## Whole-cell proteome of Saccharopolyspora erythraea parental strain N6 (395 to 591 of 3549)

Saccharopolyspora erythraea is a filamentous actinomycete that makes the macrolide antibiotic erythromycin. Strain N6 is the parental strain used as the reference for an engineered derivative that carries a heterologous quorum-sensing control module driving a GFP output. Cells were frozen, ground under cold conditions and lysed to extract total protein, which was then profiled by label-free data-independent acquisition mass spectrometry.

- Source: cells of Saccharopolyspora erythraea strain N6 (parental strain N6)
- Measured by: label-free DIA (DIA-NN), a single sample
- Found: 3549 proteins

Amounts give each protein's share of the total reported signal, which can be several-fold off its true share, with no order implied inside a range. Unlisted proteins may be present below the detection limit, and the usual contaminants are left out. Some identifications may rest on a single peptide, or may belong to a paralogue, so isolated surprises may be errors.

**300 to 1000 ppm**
gene	accession	name
A8924_2181	A0ABF7PL34	DtxR family iron (Metal) dependent repressor
argD	A0ABP3PB81	Acetylornithine aminotransferase OtherID_A4FKC4_gene_argD
argF_2	A0ABN1ECY1	Ornithine carbamoyltransferase
argH	A0ABP3PGA2	Argininosuccinate lyase OtherID_A4FKC1_gene_argH
aroA	A0ABP3N135	3_phosphoshikimate 1_carboxyvinyltransferase OtherID_A4FNI0_gene_aroA
cmk	A0ABN1CSI0	Cytidylate kinase
dapA_1	A0ABP3M4M2	4_hydroxy_tetrahydrodipicolinate synthase
dapB	A0ABN1C7E8	4_hydroxy_tetrahydrodipicolinate reductase OtherID_A4FM20_gene_dapB
deaD	A0ABN1BW24	ATP_dependent RNA helicase DeaD OtherID_A4FMF6_gene_deaD
def	A0ABP3PG71	Peptide deformylase OtherID_A4F736_gene_def
deoD_punA	A4FNU0	Purine nucleoside phosphorylase
dnaJ_1	A0ABN1C0F4	Chaperone protein DnaJ
dnaK_2	A0ABP3NP86	Chaperone protein DnaK OtherID_A4FJN9_gene_dnaK
eda_2	A0ABP3MW42	2_dehydro_3_deoxy_phosphogluconate aldolase OtherID_A4FAI2_gene_kdgA
edd	A0ABN1CWF1	Phosphogluconate dehydratase OtherID_A4FAI3_gene_edd
eryAI	A4F7N8	6_deoxyerythronolide_B synthase OtherID_Q5UNP6_gene_eryAI
eryAIII	A4F7P1	6_deoxyerythronolide_B synthase OtherID_Q5UNP4_gene_eryAIII
eryCIII	A4F7P3	3-alpha-mycarosylerythronolide B desosaminyl transferase
fabH	A0ABN1BZE9	Beta_ketoacyl_[acyl_carrier_protein] synthase III OtherID_A4F9X2_gene_fabH
fdxA	P24496	Ferredoxin
ftsE	A0ABP3N475	Cell division ATP_binding protein FtsE OtherID_A4F8R3_gene_ftsE
ftsX	A0ABN1D2B7	Cell division protein FtsX OtherID_A4F8R4_gene_ftsX
ftsY	A0ABN1BWG6	Signal recognition particle receptor FtsY OtherID_A4FMG4_gene_ftsY
fumC	A0ABN1DWV5	Fumarate hydratase class II
galE_2	A0ABN1DLW4	UDP_glucose 4_epimerase OtherID_A4FAL6_gene_galE
GCM10009533_00170	A0ABN1BTP8	Probable acetyl_CoA acetyltransferase
GCM10009533_00470	A0ABN1BU42	ABC transporter ATP_binding protein OtherID_A4FMV6_gene_SACE_6208
GCM10009533_00490	A0ABP3LRN2	Class I SAM_dependent methyltransferase OtherID_A4FMV4_gene_SACE_6206
GCM10009533_01680	A0ABN1BVP6	histidine kinase OtherID_A4FMI4_gene_kdpD
GCM10009533_02630	A0ABN1BX21	DUF2631 domain_containing protein OtherID_A4FMA1_gene_SACE_5996
GCM10009533_02690	A0ABN1BX33	serine_type D_Ala_D_Ala carboxypeptidase OtherID_A4FM95_gene_SACE_5990
GCM10009533_03060	A0ABP3LUK9	Precorrin_8X methylmutase OtherID_A4FM60_gene_cobH
GCM10009533_03320	A0ABN1BXZ4	Methyltransferase FkbM domain_containing protein OtherID_A4FA59_gene_SACE_1614
GCM10009533_03530	A0ABN1BYD3	ATP_binding protein OtherID_A4FA40_gene_SACE_1595
GCM10009533_03980	A0ABN1BYW1	GntR family transcriptional regulator OtherID_A4F9Z5_gene_SACE_1548
GCM10009533_04350	A0ABN1C0A8	Adenine deaminase
GCM10009533_04530	A0ABP3LY24	Sensory transduction regulator OtherID_A4F9U2_gene_SACE_1495
GCM10009533_05080	A0ABP3LXK5	Cold_shock protein OtherID_A4F9N9_gene_SACE_1442
GCM10009533_07240	A0ABP3M0I2	ABC transporter substrate_binding protein
GCM10009533_08610	A0ABP3M6F3	Glutamate synthase subunit beta OtherID_A4FLK1_gene_SACE_5741
GCM10009533_10040	A0ABN1C721	Alpha_hydroxy acid oxidase OtherID_A4FLZ5_gene_lldD2
GCM10009533_10060	A0ABP3M4U8	DNA translocase FtsK OtherID_A4FLZ7_gene_SACE_5889
GCM10009533_10160	A0ABP3M4R1	TIGR03085 family metal_binding protein OtherID_A4FM08_gene_SACE_5900
GCM10009533_10510	A0ABN1C7T3	Choline_carnitine O_acyltransferase
GCM10009533_13430	A0ABP3M918	2_oxoacid:acceptor oxidoreductase subunit alpha OtherID_A4FGM3_gene_korA
GCM10009533_13440	A0ABP3M975	2_oxoacid:ferredoxin oxidoreductase subunit beta OtherID_A4FGM2_gene_SACE_3926
GCM10009533_13920	A0ABP3M9N2	aldehyde dehydrogenase (NAD(+))
GCM10009533_16910	A0ABN1CGM5	Asp23_Gls24 family envelope stress response protein OtherID_A4FAV5_gene_SACE_1868
GCM10009533_17790	A0ABP3MIJ4	Roadblock_LC7 domain_containing protein OtherID_A4FB40_gene_cvnB11
GCM10009533_18030	A0ABN1CJ29	proline dehydrogenase OtherID_A4FB63_gene_SACE_1978
GCM10009533_19980	A0ABP3MI47	PTS glucose transporter subunit IIA OtherID_A4FBE3_gene_SACE_2062
GCM10009533_20110	A0ABP3MLU1	Xaa_Pro peptidase family protein OtherID_A4FBF6_gene_pepQ
GCM10009533_20730	A0ABP3MJ20	Dihydroorotate dehydrogenase
GCM10009533_21020	A0ABN1CMS7	Quinone oxidoreductase OtherID_A4FBP5_gene_qor
GCM10009533_21030	A0ABP3MJG3	Uncharacterized protein
GCM10009533_21150	A0ABP3MJN2	Cysteine desulfurase
GCM10009533_21260	A0ABN1CM72	Helix_turn_helix domain_containing protein OtherID_A4FBR9_gene_SACE_2188
GCM10009533_22210	A0ABN1CN85	Cold_shock protein OtherID_A4FE97_gene_SACE_3094
GCM10009533_22480	A0ABN1CNM6	Quinol monooxygenase OtherID_A4FEC6_gene_SACE_3123
GCM10009533_22890	A0ABP3MLZ5	Uncharacterized protein
GCM10009533_23820	A0ABN1CQJ0	non_specific serine_threonine protein kinase
GCM10009533_24260	A0ABN1CR66	NAD(P)H_binding protein OtherID_A4FIE0_gene_SACE_4546
GCM10009533_24990	A0ABP3MSC5	Xanthine dehydrogenase family protein subunit M OtherID_A4FIL3_gene_SACE_4619
GCM10009533_25550	A0ABN1CSG1	Pseudouridine synthase OtherID_A4FKA2_gene_SACE_5237
GCM10009533_26750	A0ABP3MRK1	DUF4191 domain_containing protein OtherID_A4FA69_gene_SACE_1625
GCM10009533_26830	A0ABN1CUV8	LLM class F420_dependent oxidoreductase OtherID_A4FA77_gene_SACE_1633
GCM10009533_27350	A0ABN1CW07	Cytochrome bc1 complex cytochrome c subunit OtherID_A4FAC9_gene_qcrC
GCM10009533_27460	A0ABN1CUU9	SRPBCC family protein OtherID_A4FAE0_gene_SACE_1697
GCM10009533_27700	A0ABN1CWD8	DUF885 domain_containing protein OtherID_A4FAG3_gene_SACE_1720
GCM10009533_28010	A0ABP3MSZ1	DUF349 domain_containing protein OtherID_A4FAJ3_gene_SACE_1750
GCM10009533_28520	A0ABP3MWK6	AAA domain_containing protein OtherID_A4FPW7_gene_SACE_6929
GCM10009533_28780	A0ABP3MTV9	Geranylgeranyl reductase family protein OtherID_A4FPU2_gene_SACE_6903
GCM10009533_29580	A0ABN1CX17	ATP_binding cassette domain_containing protein OtherID_A4F7X0_gene_SACE_0804
GCM10009533_30500	A0ABP3MZV0	Acetyl_CoA C_acetyltransferase OtherID_A4F856_gene_fadA3
GCM10009533_30920	A0ABN1CZT3	3_hydroxyacyl_CoA dehydrogenase NAD_binding domain_containing protein OtherID_A4FNA7_gene_fadB
GCM10009533_30960	A0ABN1CZV0	FAD_linked oxidase C_terminal domain_containing protein OtherID_A4FNB1_gene_glcD
GCM10009533_32690	A0ABP3MYA5	DUF3151 domain_containing protein OtherID_A4FQL2_gene_SACE_7179
GCM10009533_33090	A0ABN1D253	(Fe_S)_binding protein OtherID_A4FQQ3_gene_SACE_7220
GCM10009533_33120	A0ABP3N1Y5	Sugar porter family MFS transporter OtherID_A4FQQ6_gene_SACE_7223
GCM10009533_33340	A0ABP3MZ33	SDR family oxidoreductase OtherID_A4FQS9_gene_SACE_7246
GCM10009533_34090	A0ABP3N008	DUF3558 domain_containing protein
GCM10009533_34270	A0ABN1D3K7	UPF0182 protein GCM10009533_34270
GCM10009533_34990	A0ABN1D369	DUF3558 domain_containing protein
GCM10009533_35230	A0ABP3N199	Phosphatase PAP2 family protein
GCM10009533_35540	A0ABP3N5B9	GtrA family protein OtherID_A4F674_gene_SACE_0196
GCM10009533_35580	A0ABN1D4M8	ABC transporter ATP_binding protein OtherID_A4F678_gene_SACE_0200
GCM10009533_35780	A0ABP3N1W3	Acetoacetate__CoA ligase OtherID_A4F697_gene_acsA
GCM10009533_37320	A0ABP3N440	VOC family protein OtherID_A4FNZ0_gene_SACE_6598
GCM10009533_37600	A0ABP3N4D8	Primosomal protein OtherID_A4FNW3_gene_SACE_6570
GCM10009533_38420	A0ABP3N4F9	SRPBCC family protein OtherID_A4F761_gene_SACE_0539
GCM10009533_38650	A0ABN1D6L1	Uncharacterized protein
GCM10009533_38980	A0ABP3N4U7	DUF2771 family protein OtherID_A4F7B6_gene_SACE_0595
GCM10009533_39500	A0ABP3N667	Isocitrate lyase_phosphoenolpyruvate mutase family protein OtherID_A4FH54_gene_SACE_4109
GCM10009533_39860	A0ABN1D7R6	Indolepyruvate ferredoxin oxidoreductase family protein OtherID_A4FH19_gene_SACE_4073
GCM10009533_40160	A0ABN1D828	M67 family metallopeptidase OtherID_A4F905_gene_SACE_1204
GCM10009533_40660	A0ABP3NAE9	DUF3618 domain_containing protein OtherID_A4F954_gene_SACE_1254
GCM10009533_40990	A0ABN1D931	DUF3618 domain_containing protein OtherID_A4F5R2_gene_SACE_0033
GCM10009533_41210	A0ABP3N7V7	DUF3566 domain_containing protein OtherID_A4F5N9_gene_SACE_0010
GCM10009533_41330	A0ABN1D9F2	Single_stranded DNA_binding protein OtherID_A4FR74_gene_SACE_7393
GCM10009533_41400	A0ABN1DAE6	N_acetylmuramoyl_L_alanine amidase OtherID_A4FR67_gene_cwlM
GCM10009533_41450	A0ABN1D9K9	Protein kinase family protein OtherID_A4FR62_gene_SACE_7381
GCM10009533_41590	A0ABP3N7Q5	Response regulator transcription factor OtherID_A4FR48_gene_SACE_7367
GCM10009533_42560	A0ABN1DC21	NUDIX domain_containing protein
GCM10009533_42970	A0ABP3N9H2	Caspase domain_containing protein
GCM10009533_43250	A0ABN1DCB7	Lactose phosphotransferase system repressor OtherID_A4FC02_gene_SACE_2272
GCM10009533_43640	A0ABN1DCS1	PAC2 family protein OtherID_A4FBW3_gene_SACE_2233
GCM10009533_45820	A0ABP3NCY4	Catalase OtherID_A4F6H7_gene_katA
GCM10009533_47610	A0ABN1DGN1	Probable acetyl_CoA acetyltransferase OtherID_A4FGV7_gene_catF
GCM10009533_49280	A0ABP3NI01	Antibiotic biosynthesis monooxygenase
GCM10009533_49620	A0ABP3NJN8	Trehalose_6_phosphate synthase OtherID_A4F6Y6_gene_otsA
GCM10009533_49750	A0ABN1DIZ1	NUDIX hydrolase
GCM10009533_50310	A0ABN1DJJ7	Fumarate hydratase class I OtherID_A4FAM5_gene_fumB
GCM10009533_51800	A0ABN1DM52	Uncharacterized protein
GCM10009533_51930	A0ABN1DLG6	DUF3817 domain_containing protein OtherID_A4F9A9_gene_SACE_1311
GCM10009533_52160	A0ABN1DLT6	Iron_siderophore ABC transporter substrate_binding protein OtherID_A4F985_gene_SACE_1287
GCM10009533_52200	A0ABN1DLV4	Ribonucleoside_diphosphate reductase
GCM10009533_52980	A0ABN1DMY2	XRE family transcriptional regulator OtherID_A4FB98_gene_SACE_2013
GCM10009533_53320	A0ABP3NMH7	DUF948 domain_containing protein OtherID_A4FBD1_gene_SACE_2050
GCM10009533_53420	A0ABP3NML0	Aldo_keto reductase family oxidoreductase OtherID_A4FLB2_gene_SACE_5651
GCM10009533_53820	A0ABP3NSG0	NAD_dependent epimerase_dehydratase family protein OtherID_A4FLF0_gene_SACE_5690
GCM10009533_56220	A0ABP3NPY4	Methyltransferase domain_containing protein
GCM10009533_56660	A0ABN1DS81	Phosphomannomutase_phosphoglucomutase OtherID_A4FNK4_gene_manB
GCM10009533_57200	A0ABN1DSY2	Putative pterin_4_alpha_carbinolamine dehydratase OtherID_A4F8D7_gene_SACE_0980
GCM10009533_57970	A0ABN1DU37	TerC family protein OtherID_A4FKR0_gene_SACE_5397
GCM10009533_59910	A0ABN1DWW1	LLM class F420_dependent oxidoreductase OtherID_A4FJC6_gene_SACE_4885
GCM10009533_60490	A0ABN1DXM3	DUF8129 domain_containing protein
GCM10009533_60640	A0ABP3NVC5	Ferritin OtherID_A4F609_gene_SACE_0130
GCM10009533_63070	A0ABN1E0M4	Probable cytosol aminopeptidase OtherID_A4F8I7_gene_pepA
GCM10009533_63740	A0ABN1E1X7	Rid family hydrolase OtherID_A4FKG1_gene_SACE_5297
GCM10009533_65110	A0ABN1E3W6	Response regulator transcription factor OtherID_A4F7S8_gene_SACE_0761
GCM10009533_66450	A0ABN1E6D7	FHA domain_containing protein OtherID_A4F5S8_gene_SACE_0049
GCM10009533_67550	A0ABP3P8V5	Roadblock_LC7 domain_containing protein OtherID_A4F7K9_gene_cvnB1
GCM10009533_67620	A0ABP3P6F9	Winged helix DNA_binding domain_containing protein OtherID_A4F7L4_gene_SACE_0696
GCM10009533_68250	A0ABN1EB42	DsbA family protein OtherID_A4F9D8_gene_SACE_1340
GCM10009533_68620	A0ABP3P8R4	Acyl_CoA synthetase OtherID_A4FKK6_gene_SACE_5343
glmU	A0ABN1CX55	Bifunctional protein GlmU OtherID_A4F7Y3_gene_glmU
guaB2	A4F873	GMP reductase
hemH	A4FG81	Coproporphyrin III ferrochelatase
hisF	A0ABN1C5E9	Imidazole glycerol phosphate synthase subunit HisF
hpt	A0ABN1E8R7	Hypoxanthine phosphoribosyltransferase OtherID_A4F6R9_gene_hpt
ileS	A0ABP3M6H1	Isoleucine__tRNA ligase OtherID_A4FLT7_gene_ileS_ile
lanKC_2	A0ABN1CZG1	Class III lanthionine synthetase LanKC OtherID_A4FHH4_gene_SACE_4230
lepA	A0ABN1C0E7	Elongation factor 4 OtherID_A4F9P3_gene_lepA
lepB	A0ABN1BWQ8	Signal peptidase I OtherID_A4FME6_gene_lepB
lipB	A0ABN1CU19	Octanoyltransferase
lpdA	A4FNS0	Dihydrolipoamide dehydrogenase OtherID_A0ABN1D656_gene_GCM10009533_38050
lysS	A0ABN1E7U9	Lysine__tRNA ligase
map_1	A0ABP3LYM6	Methionine aminopeptidase OtherID_A4FM94_gene_map
metH	A0ABN1CBW9	Methionine synthase OtherID_A4FGJ4_gene_metH
moaC	A0ABP3N8K5	Cyclic pyranopterin monophosphate synthase OtherID_A4F786_gene_moaC
mshB_2	A0ABN1E8A3	1D_myo_inositol 2_acetamido_2_deoxy_alpha_D_glucopyranoside deacetylase OtherID_A4F8G5_gene_mshB1
mshD	A0ABN1DFU5	Mycothiol acetyltransferase
mtnD	A0ABP3NVT4	Acireductone dioxygenase OtherID_A4FFQ4_gene_mtnD
mutA	A4FL99	Methylmalonyl_CoA mutase, beta subunit OtherID_A0ABP3NGG5_gene_GCM10009533_48470
nadA	A0ABN1C6G3	Quinolinate synthase OtherID_A4FLR2_gene_nadA
pafA	A0ABP3NA77	Pup__protein ligase OtherID_A4FBY4_gene_pafA
pbp1A	A4FR37	Membrane carboxypeptidase (Penicillin_binding protein)
pdxS	A0ABN1DMV2	Pyridoxal 5_phosphate synthase subunit PdxS OtherID_A4FB94_gene_pdx1
pglZ	A0ABP3MRF0	BREX_2 system phosphatase PglZ OtherID_A4FJZ9_gene_pglZ
pknB_2	A0ABN1E655	non_specific serine_threonine protein kinase OtherID_A4F5S3_gene_pknB
ppk	A0ABP3LSL0	Polyphosphate kinase OtherID_A4FMN8_gene_ppk
proA	A0ABP3LYA1	Gamma_glutamyl phosphate reductase OtherID_A4F9M1_gene_proA
proC	A0ABP3MTB1	Pyrroline_5_carboxylate reductase
pstB	A4FQD0	Phosphate transport ATP_binding protein OtherID_A0ABP3NF57_gene_pstB
purB	A0ABN1DF68	Adenylosuccinate lyase OtherID_A4FQI6_gene_purB_adsL
purC	A4FQI3	Phosphoribosylaminoimidazole-succinocarboxamide synthase
purD	A0ABP3NGW3	Phosphoribosylamine__glycine ligase
purK	A4FNN0	N5_carboxyaminoimidazole ribonucleotide synthase
pyrG	A0ABP3P7T0	CTP synthase
pyrH	A0ABN1BWC5	Uridylate kinase OtherID_A4FMD5_gene_pyrH
recR	A0ABP3NDC5	Recombination protein RecR OtherID_A4F6D1_gene_recR
rhlE	A4F8L7	RNA helicase
rimP	A0ABN1BXU7	Ribosome maturation factor RimP OtherID_A4FM36_gene_rimP
rph	A4F913	Ribonuclease PH
SACE_0156	A4F634	Tat pathway signal protein
SACE_0455	A4F6X9	Transcriptional regulatory protein (Probably LacI_family)
SACE_0500	A4F723	GntR_family transcriptional regulator
SACE_1824	A4FAR4	Acetyl_coa acetyltransferase (Thiolase)
SACE_1997	A4FB82	Aldehyde dehydrogenase, NAD_dependent
SACE_3187	A4FEI8	Terpene synthase
SACE_6218	A4FMW6	Thioredoxin
SACE_6509	A4FNQ3	Biotin_dependent acyl_coenzyme A carboxylase alpha3 subunit OtherID_Q54105_gene_bcpA1
SACE_6594	A4FNY6	FO synthase
secF	A0ABP3NQD1	Protein_export membrane protein SecF OtherID_A4FBB1_gene_secF
secY	A0ABP3NTG3	Protein translocase subunit SecY OtherID_A4FPK2_gene_secY
sepF	A0ABP3M3N1	Cell division protein SepF OtherID_A4FLU1_gene_sepF
serS	A0ABP3N1X9	Serine__tRNA ligase
sodN	A0ABN1D0B2	Superoxide dismutase, Ni OtherID_A4FNG4_gene_sodN
thcA	A4FDR8	Aldehyde dehydrogenase (NAD+)
thrS_2	A0ABP3NP65	Threonine__tRNA ligase OtherID_A4FB89_gene_thrS
topA	A0ABP3NMQ3	DNA topoisomerase 1
trpA	A0ABN1C5B8	Tryptophan synthase alpha chain OtherID_A4FLK8_gene_trpA
trpS_1	A0ABP3N433	Tryptophan__tRNA ligase
tyrS	A0ABN1ED61	Tyrosine__tRNA ligase
uvrA	A0ABN1E2T0	UvrABC system protein A OtherID_A4FKH8_gene_uvrA
valS	A0ABN1C158	Valine__tRNA ligase OtherID_A4F9I1_gene_valS_val
ychF	A4F8B8	Ribosome_binding ATPase YchF